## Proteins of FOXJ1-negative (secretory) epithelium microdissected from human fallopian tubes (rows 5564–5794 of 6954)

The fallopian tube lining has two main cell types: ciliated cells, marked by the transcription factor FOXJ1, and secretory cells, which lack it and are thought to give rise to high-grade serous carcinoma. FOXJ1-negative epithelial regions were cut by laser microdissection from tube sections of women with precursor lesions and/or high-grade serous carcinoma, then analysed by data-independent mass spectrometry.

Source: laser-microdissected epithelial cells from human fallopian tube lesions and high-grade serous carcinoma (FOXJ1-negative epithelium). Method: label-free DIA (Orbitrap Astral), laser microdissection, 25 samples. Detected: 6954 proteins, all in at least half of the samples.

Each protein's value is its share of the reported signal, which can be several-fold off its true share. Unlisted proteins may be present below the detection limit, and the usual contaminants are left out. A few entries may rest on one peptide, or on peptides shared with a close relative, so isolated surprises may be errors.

| rank | gene | protein id | protein name | amount (ppm) |
| --- | --- | --- | --- | --- |
| 5564 | IKBKE | Q14164 | Inhibitor of nuclear factor kappa-B kinase subunit epsilon | 14 |
| 5565 | CEP164 | Q9UPV0 | Centrosomal protein of 164 kDa | 14 |
| 5566 | MPZL1 | O95297 | Myelin protein zero-like protein 1 | 14 |
| 5567 | NAA35 | Q5VZE5 | N-alpha-acetyltransferase 35, NatC auxiliary subunit | 14 |
| 5568 | CRTAP | O75718 | Cartilage-associated protein | 14 |
| 5569 | MARCHF5 | Q9NX47 | E3 ubiquitin-protein ligase MARCHF5 | 14 |
| 5570 | RNF181 | Q9P0P0 | E3 ubiquitin-protein ligase RNF181 | 14 |
| 5571 | GOLGA1 | Q92805 | Golgin subfamily A member 1 | 14 |
| 5572 | SVIP | Q8NHG7 | Small VCP/p97-interacting protein | 14 |
| 5573 | PAXIP1 | Q6ZW49 | PAX-interacting protein 1 | 14 |
| 5574 | MFSD1 | Q9H3U5 | Lysosomal dipeptide transporter MFSD1 | 14 |
| 5575 | CEP120 | Q8N960 | Centrosomal protein of 120 kDa | 14 |
| 5576 | HSD17B7 | P56937 | 3-keto-steroid reductase/17-beta-hydroxysteroid dehydrogenase 7 | 14 |
| 5577 | CEP89 | Q96ST8 | Centrosomal protein of 89 kDa | 14 |
| 5578 | FBXO6 | Q9NRD1 | F-box only protein 6 | 14 |
| 5579 | MBD3 | O95983 | Methyl-CpG-binding domain protein 3 | 14 |
| 5580 | EPB41L4A | Q9HCS5 | Band 4.1-like protein 4A | 14 |
| 5581 | FAM177A1 | Q8N128 | Protein FAM177A1 | 14 |
| 5582 | ZNF593 | O00488 | Zinc finger protein 593 | 13 |
| 5583 | NEPRO | Q6NW34 | Nucleolus and neural progenitor protein | 13 |
| 5584 | ILRUN | Q9H6K1 | Protein ILRUN | 13 |
| 5585 | MAGI3 | Q5TCQ9 | Membrane-associated guanylate kinase, WW and PDZ domain-containing protein 3 | 13 |
| 5586 | KAT14 | Q9H8E8 | Cysteine-rich protein 2-binding protein | 13 |
| 5587 | IP6K1 | Q92551 | Inositol hexakisphosphate kinase 1 | 13 |
| 5588 | RBBP8NL | Q8NC74 | RBBP8 N-terminal-like protein | 13 |
| 5589 | BRD3 | Q15059 | Bromodomain-containing protein 3 | 13 |
| 5590 | DPH5 | Q9H2P9 | Diphthine methyl ester synthase | 13 |
| 5591 | TUSC2 | O75896 | Tumor suppressor candidate 2 | 13 |
| 5592 | FRYL | O94915 | Protein furry homolog-like | 13 |
| 5593 | TRIM41 | Q8WV44 | E3 ubiquitin-protein ligase TRIM41 | 13 |
| 5594 | ARMCX2 | Q7L311 | Armadillo repeat-containing X-linked protein 2 | 13 |
| 5595 | METTL9 | Q9H1A3 | Protein-L-histidine N-pros-methyltransferase | 13 |
| 5596 | PCDH7 | O60245 | Protocadherin-7 | 13 |
| 5597 | CFAP161 | Q6P656 | Cilia- and flagella-associated protein 161 | 13 |
| 5598 | POLR3E | Q9NVU0 | DNA-directed RNA polymerase III subunit RPC5 | 13 |
| 5599 | CCDC97 | Q96F63 | Coiled-coil domain-containing protein 97 | 13 |
| 5600 | TMED3 | Q9Y3Q3 | Transmembrane emp24 domain-containing protein 3 | 13 |
| 5601 | PCOLCE | Q15113 | Procollagen C-endopeptidase enhancer 1 | 13 |
| 5602 | TMEM177 | Q53S58 | Transmembrane protein 177 | 13 |
| 5603 | MFSD8 | Q8NHS3 | Major facilitator superfamily domain-containing protein 8 | 13 |
| 5604 | L3MBTL2 | Q969R5 | Lethal(3)malignant brain tumor-like protein 2 | 13 |
| 5605 | GPATCH1 | Q9BRR8 | G patch domain-containing protein 1 | 13 |
| 5606 | TJAP1 | Q5JTD0 | Tight junction-associated protein 1 | 13 |
| 5607 | PWWP3A | Q2TAK8 | PWWP domain-containing DNA repair factor 3A | 13 |
| 5608 | MICU2 | Q8IYU8 | Calcium uptake protein 2, mitochondrial | 13 |
| 5609 | BRCC3 | P46736 | Lys-63-specific deubiquitinase BRCC36 | 13 |
| 5610 | SAAL1 | Q96ER3 | Protein SAAL1 | 13 |
| 5611 | UAP1 | Q16222 | UDP-N-acetylhexosamine pyrophosphorylase | 13 |
| 5612 | JMJD6 | Q6NYC1 | Bifunctional arginine demethylase and lysyl-hydroxylase JMJD6 | 13 |
| 5613 | MGA | Q8IWI9 | MAX gene-associated protein | 13 |
| 5614 | UQCC2 | Q9BRT2 | Ubiquinol-cytochrome c reductase complex assembly factor 2 | 13 |
| 5615 | DENND1A | Q8TEH3 | DENN domain-containing protein 1A | 13 |
| 5616 | TIMM10B | Q9Y5J6 | Mitochondrial import inner membrane translocase subunit Tim10 B | 13 |
| 5617 | DPAGT1 | Q9H3H5 | UDP-N-acetylglucosamine--dolichyl-phosphate N-acetylglucosaminephosphotransferase | 13 |
| 5618 | SPAG8 | Q99932 | Sperm-associated antigen 8 | 13 |
| 5619 | GPN1 | Q9HCN4 | GPN-loop GTPase 1 | 13 |
| 5620 | EIF1AD | Q8N9N8 | Probable RNA-binding protein EIF1AD | 13 |
| 5621 | CAPN5 | O15484 | Calpain-5 | 13 |
| 5622 | SLC39A6 | Q13433 | Zinc transporter ZIP6 | 13 |
| 5623 | MIF4GD | A9UHW6 | MIF4G domain-containing protein | 13 |
| 5624 | TBC1D22B | Q9NU19 | TBC1 domain family member 22B | 13 |
| 5625 | EIF2B2 | P49770 | Translation initiation factor eIF2B subunit beta | 13 |
| 5626 | TBC1D2B | Q9UPU7 | TBC1 domain family member 2B | 13 |
| 5627 | EEF2K | O00418 | Eukaryotic elongation factor 2 kinase | 13 |
| 5628 | PSEN1 | P49768 | Presenilin-1 | 13 |
| 5629 | ZBTB7B | O15156 | Zinc finger and BTB domain-containing protein 7B | 13 |
| 5630 | OCIAD2 | Q56VL3 | OCIA domain-containing protein 2 | 13 |
| 5631 | NCOA6 | Q14686 | Nuclear receptor coactivator 6 | 13 |
| 5632 | MYO1G | B0I1T2 | Unconventional myosin-Ig | 13 |
| 5633 | SLC1A4 | P43007 | Neutral amino acid transporter A | 13 |
| 5634 | C5orf24 | Q7Z6I8 | UPF0461 protein C5orf24 | 13 |
| 5635 | ELP5 | Q8TE02 | Elongator complex protein 5 | 13 |
| 5636 | NSD2 | O96028 | Histone-lysine N-methyltransferase NSD2 | 13 |
| 5637 | DYDC2 | Q96IM9 | DPY30 domain-containing protein 2 | 13 |
| 5638 | SNX24 | Q9Y343 | Sorting nexin-24 | 13 |
| 5639 | SH3BP4 | Q9P0V3 | SH3 domain-binding protein 4 | 13 |
| 5640 | SLC38A10 | Q9HBR0 | Solute carrier family 38 member 10 | 13 |
| 5641 | FAT2 | Q9NYQ8 | Protocadherin Fat 2 | 13 |
| 5642 | MAP3K20 | Q9NYL2 | Mitogen-activated protein kinase kinase kinase 20 | 13 |
| 5643 | AKAP8L | Q9ULX6 | A-kinase anchor protein 8-like | 13 |
| 5644 | ERCC6 | Q03468 | DNA excision repair protein ERCC-6 | 13 |
| 5645 | VPS39 | Q96JC1 | Vam6/Vps39-like protein | 13 |
| 5646 | TIGAR | Q9NQ88 | Fructose-2,6-bisphosphatase TIGAR | 13 |
| 5647 | COQ4 | Q9Y3A0 | Ubiquinone biosynthesis protein COQ4 homolog, mitochondrial | 13 |
| 5648 | CBY1 | Q9Y3M2 | Protein chibby homolog 1 | 13 |
| 5649 | FOXP1 | Q9H334 | Forkhead box protein P1 | 13 |
| 5650 | LAMA2 | P24043 | Laminin subunit alpha-2 | 13 |
| 5651 | BOLA2 | Q9H3K6 | BolA-like protein 2 | 13 |
| 5652 | SNX13 | Q9Y5W8 | Sorting nexin-13 | 13 |
| 5653 | ATP7A | Q04656 | Copper-transporting ATPase 1 | 13 |
| 5654 | VRK2 | Q86Y07 | Serine/threonine-protein kinase VRK2 | 13 |
| 5655 | NOSTRIN | Q8IVI9 | Nostrin | 13 |
| 5656 | RPS6KB1 | P23443 | Ribosomal protein S6 kinase beta-1 | 13 |
| 5657 | SLC25A17 | O43808 | Peroxisomal membrane protein PMP34 | 13 |
| 5658 | SIRT6 | Q8N6T7 | NAD-dependent protein deacylase sirtuin-6 | 13 |
| 5659 | DUS1L | Q6P1R4 | tRNA-dihydrouridine(16/17) synthase [NAD(P)(+)]-like | 13 |
| 5660 | PUS3 | Q9BZE2 | tRNA pseudouridine(38/39) synthase | 13 |
| 5661 | IFRD2 | Q12894 | Interferon-related developmental regulator 2 | 13 |
| 5662 | STXBP5 | Q5T5C0 | Syntaxin-binding protein 5 | 13 |
| 5663 | FBXO45 | P0C2W1 | F-box/SPRY domain-containing protein 1 | 13 |
| 5664 | ELK1 | P19419 | ETS domain-containing protein Elk-1 | 13 |
| 5665 | ZCCHC17 | Q9NP64 | Zinc finger CCHC domain-containing protein 17 | 13 |
| 5666 | SF3B5 | Q9BWJ5 | Splicing factor 3B subunit 5 | 13 |
| 5667 | RBP4 | P02753 | Retinol-binding protein 4 | 13 |
| 5668 | BCO2 | Q9BYV7 | Carotenoid-cleaving dioxygenase, mitochondrial | 13 |
| 5669 | GGA3 | Q9NZ52 | ADP-ribosylation factor-binding protein GGA3 | 13 |
| 5670 | FMNL3 | Q8IVF7 | Formin-like protein 3 | 13 |
| 5671 | DHPS | P49366 | Deoxyhypusine synthase | 13 |
| 5672 | ANKLE2 | Q86XL3 | Ankyrin repeat and LEM domain-containing protein 2 | 13 |
| 5673 | EPHB4 | P54760 | Ephrin type-B receptor 4 | 13 |
| 5674 | ZNF629 | Q9UEG4 | Zinc finger protein 629 | 13 |
| 5675 | LBP | P18428 | Lipopolysaccharide-binding protein | 13 |
| 5676 | GGT7 | Q9UJ14 | Glutathione hydrolase 7 | 13 |
| 5677 | NCKAP1L | P55160 | Nck-associated protein 1-like | 13 |
| 5678 | UTP11 | Q9Y3A2 | Probable U3 small nucleolar RNA-associated protein 11 | 13 |
| 5679 | WAS | P42768 | Actin nucleation-promoting factor WAS | 13 |
| 5680 | KAT5 | Q92993 | Histone acetyltransferase KAT5 | 13 |
| 5681 | CDC34 | P49427 | Ubiquitin-conjugating enzyme E2 R1 | 13 |
| 5682 | MRPL33 | O75394 | Large ribosomal subunit protein bL33m | 13 |
| 5683 | GOLIM4 | O00461 | Golgi integral membrane protein 4 | 13 |
| 5684 | INPP5K | Q9BT40 | Inositol polyphosphate 5-phosphatase K | 13 |
| 5685 | NSMCE1 | Q8WV22 | Non-structural maintenance of chromosomes element 1 homolog | 13 |
| 5686 | MSANTD2 | Q6P1R3 | Myb/SANT-like DNA-binding domain-containing protein 2 | 13 |
| 5687 | TUT7 | Q5VYS8 | Terminal uridylyltransferase 7 | 13 |
| 5688 | SMPDL3B | Q92485 | Acid sphingomyelinase-like phosphodiesterase 3b | 13 |
| 5689 | MGME1 | Q9BQP7 | Mitochondrial genome maintenance exonuclease 1 | 13 |
| 5690 | TEC | P42680 | Tyrosine-protein kinase Tec | 13 |
| 5691 | FOXO6 | A8MYZ6 | Forkhead box protein O6 | 13 |
| 5692 | ZNF362 | Q5T0B9 | Zinc finger protein 362 | 13 |
| 5693 | APOBEC3B | Q9UH17 | DNA dC->dU-editing enzyme APOBEC-3B | 13 |
| 5694 | KIF13A | Q9H1H9 | Kinesin-like protein KIF13A | 13 |
| 5695 | MGLL | Q99685 | Monoglyceride lipase | 13 |
| 5696 | KNDC1 | Q76NI1 | Kinase non-catalytic C-lobe domain-containing protein 1 | 13 |
| 5697 | CNNM4 | Q6P4Q7 | Metal transporter CNNM4 | 13 |
| 5698 | FAM117B | Q6P1L5 | Protein FAM117B | 13 |
| 5699 | ITGAX | P20702 | Integrin alpha-X | 13 |
| 5700 | SLC41A3 | Q96GZ6 | Solute carrier family 41 member 3 | 13 |
| 5701 | DNAJC16 | Q9Y2G8 | DnaJ homolog subfamily C member 16 | 13 |
| 5702 | KCMF1 | Q9P0J7 | E3 ubiquitin-protein ligase KCMF1 | 13 |
| 5703 | ARID4A | P29374 | AT-rich interactive domain-containing protein 4A | 13 |
| 5704 | ZNF445 | P59923 | Zinc finger protein 445 | 13 |
| 5705 | L3MBTL3 | Q96JM7 | Lethal(3)malignant brain tumor-like protein 3 | 13 |
| 5706 | OSBPL10 | Q9BXB5 | Oxysterol-binding protein-related protein 10 | 13 |
| 5707 | MYO1B | O43795 | Unconventional myosin-Ib | 13 |
| 5708 | PNO1 | Q9NRX1 | RNA-binding protein PNO1 | 13 |
| 5709 | TSPYL1 | Q9H0U9 | Testis-specific Y-encoded-like protein 1 | 13 |
| 5710 | TBPL1 | P62380 | TATA box-binding protein-like 1 | 13 |
| 5711 | OTULINL | Q9NUU6 | Inactive ubiquitin thioesterase OTULINL | 13 |
| 5712 | PTRH1 | Q86Y79 | Peptidyl-tRNA hydrolase | 13 |
| 5713 | INTS6L | Q5JSJ4 | Integrator complex subunit 6-like | 13 |
| 5714 | FOXO3 | O43524 | Forkhead box protein O3 | 13 |
| 5715 | INTS2 | Q9H0H0 | Integrator complex subunit 2 | 13 |
| 5716 | AAR2 | Q9Y312 | Protein AAR2 homolog | 13 |
| 5717 | DENND11 | A4D1U4 | DENN domain-containing protein 11 | 13 |
| 5718 | NFXL1 | Q6ZNB6 | NF-X1-type zinc finger protein NFXL1 | 13 |
| 5719 | IRAK1BP1 | Q5VVH5 | Interleukin-1 receptor-associated kinase 1-binding protein 1 | 13 |
| 5720 | RNF113A | O15541 | E3 ubiquitin-protein ligase RNF113A | 13 |
| 5721 | GNPAT | O15228 | Dihydroxyacetone phosphate acyltransferase | 13 |
| 5722 | MTHFR | P42898 | Methylenetetrahydrofolate reductase (NADPH) | 13 |
| 5723 | DNM1 | Q05193 | Dynamin-1 | 13 |
| 5724 | HMGA2 | P52926 | High mobility group protein HMGI-C | 13 |
| 5725 | IVNS1ABP | Q9Y6Y0 | Influenza virus NS1A-binding protein | 13 |
| 5726 | MPPE1 | Q53F39 | Metallophosphoesterase 1 | 13 |
| 5727 | PALS1 | Q8N3R9 | Protein PALS1 | 13 |
| 5728 | NR2F2 | P24468 | COUP transcription factor 2 | 13 |
| 5729 | MAP2K7 | O14733 | Dual specificity mitogen-activated protein kinase kinase 7 | 13 |
| 5730 | BNC2 | Q6ZN30 | Zinc finger protein basonuclin-2 | 13 |
| 5731 | IGHV3OR16-9 | S4R460 | Immunoglobulin heavy variable 3/OR16-9 (non-functional) | 12 |
| 5732 | HSF4 | Q9ULV5 | Heat shock factor protein 4 | 12 |
| 5733 | FKRP | Q9H9S5 | Ribitol 5-phosphate transferase FKRP | 12 |
| 5734 | NDUFAF1 | Q9Y375 | Complex I intermediate-associated protein 30, mitochondrial | 12 |
| 5735 | C6 | P13671 | Complement component C6 | 12 |
| 5736 | RPS21 | P63220 | Small ribosomal subunit protein eS21 | 12 |
| 5737 | DEF6 | Q9H4E7 | Differentially expressed in FDCP 6 homolog | 12 |
| 5738 | KDM2B | Q8NHM5 | Lysine-specific demethylase 2B | 12 |
| 5739 | RAPGEF1 | Q13905 | Rap guanine nucleotide exchange factor 1 | 12 |
| 5740 | LSP1 | P33241 | Lymphocyte-specific protein 1 | 12 |
| 5741 | FKBPL | Q9UIM3 | FK506-binding protein-like | 12 |
| 5742 | UVRAG | Q9P2Y5 | UV radiation resistance-associated gene protein | 12 |
| 5743 | RMDN2 | Q96LZ7 | Regulator of microtubule dynamics protein 2 | 12 |
| 5744 | MARF1 | Q9Y4F3 | Meiosis regulator and mRNA stability factor 1 | 12 |
| 5745 | IFT43 | Q96FT9 | Intraflagellar transport protein 43 homolog | 12 |
| 5746 | CSRP2 | Q16527 | Cysteine and glycine-rich protein 2 | 12 |
| 5747 | PTMA | P06454 | Prothymosin alpha | 12 |
| 5748 | VAMP3 | Q15836 | Vesicle-associated membrane protein 3 | 12 |
| 5749 | C1orf50 | Q9BV19 | Uncharacterized protein C1orf50 | 12 |
| 5750 | CNN1 | P51911 | Calponin-1 | 12 |
| 5751 | ARRB1 | P49407 | Beta-arrestin-1 | 12 |
| 5752 | RAF1 | P04049 | RAF proto-oncogene serine/threonine-protein kinase | 12 |
| 5753 | TARBP2 | Q15633 | RISC-loading complex subunit TARBP2 | 12 |
| 5754 | LONP2 | Q86WA8 | Lon protease homolog 2, peroxisomal | 12 |
| 5755 | ZNF618 | Q5T7W0 | Zinc finger protein 618 | 12 |
| 5756 | ADAMTSL5 | Q6ZMM2 | ADAMTS-like protein 5 | 12 |
| 5757 | RGL2 | O15211 | Ral guanine nucleotide dissociation stimulator-like 2 | 12 |
| 5758 | HCCS | P53701 | Holocytochrome c-type synthase | 12 |
| 5759 | ENTPD2 | Q9Y5L3 | Ectonucleoside triphosphate diphosphohydrolase 2 | 12 |
| 5760 | GPT | P24298 | Alanine aminotransferase 1 | 12 |
| 5761 | RNF141 | Q8WVD5 | RING finger protein 141 | 12 |
| 5762 | STARD3NL | O95772 | STARD3 N-terminal-like protein | 12 |
| 5763 | FSD1L | Q9BXM9 | FSD1-like protein | 12 |
| 5764 | DOCK4 | Q8N1I0 | Dedicator of cytokinesis protein 4 | 12 |
| 5765 | PPM1L | Q5SGD2 | Protein phosphatase 1L | 12 |
| 5766 | FZD6 | O60353 | Frizzled-6 | 12 |
| 5767 | SLC30A5 | Q8TAD4 | Proton-coupled zinc antiporter SLC30A5 | 12 |
| 5768 | RP1 | P56715 | Oxygen-regulated protein 1 | 12 |
| 5769 | CDY1 | Q9Y6F8 | Testis-specific chromodomain protein Y 1 | 12 |
| 5770 | MAN2A2 | P49641 | Alpha-mannosidase 2x | 12 |
| 5771 | C7orf25 | Q9BPX7 | UPF0415 protein C7orf25 | 12 |
| 5772 | MKI67 | P46013 | Proliferation marker protein Ki-67 | 12 |
| 5773 | YIPF3 | Q9GZM5 | Protein YIPF3 | 12 |
| 5774 | CDC26 | Q8NHZ8 | Anaphase-promoting complex subunit CDC26 | 12 |
| 5775 | CFAP97 | Q9P2B7 | Cilia- and flagella-associated protein 97 | 12 |
| 5776 | TXNDC9 | O14530 | Thioredoxin domain-containing protein 9 | 12 |
| 5777 | RNASEH2A | O75792 | Ribonuclease H2 subunit A | 12 |
| 5778 | SH2B1 | Q9NRF2 | SH2B adapter protein 1 | 12 |
| 5779 | MRPS11 | P82912 | Small ribosomal subunit protein uS11m | 12 |
| 5780 | RAPGEF6 | Q8TEU7 | Rap guanine nucleotide exchange factor 6 | 12 |
| 5781 | PGAP2 | Q9UHJ9 | Acyltransferase PGAP2 | 12 |
| 5782 | CCP110 | O43303 | Centriolar coiled-coil protein of 110 kDa | 12 |
| 5783 | PAPLN | O95428 | Papilin | 12 |
| 5784 | MRPS31 | Q92665 | Small ribosomal subunit protein mS31 | 12 |
| 5785 | MTFP1 | Q9UDX5 | Mitochondrial fission process protein 1 | 12 |
| 5786 | CPNE5 | Q9HCH3 | Copine-5 | 12 |
| 5787 | TTC12 | Q9H892 | Tetratricopeptide repeat protein 12 | 12 |
| 5788 | POC5 | Q8NA72 | Centrosomal protein POC5 | 12 |
| 5789 | IFT20 | Q8IY31 | Intraflagellar transport protein 20 homolog | 12 |
| 5790 | FAM171A2 | A8MVW0 | Protein FAM171A2 | 12 |
| 5791 | DNAAF9 | Q5TEA3 | Dynein axonemal assembly factor 9 | 12 |
| 5792 | NAPEPLD | Q6IQ20 | N-acyl-phosphatidylethanolamine-hydrolyzing phospholipase D | 12 |
| 5793 | EVL | Q9UI08 | Ena/VASP-like protein | 12 |
| 5794 | MAP3K4 | Q9Y6R4 | Mitogen-activated protein kinase kinase kinase 4 | 12 |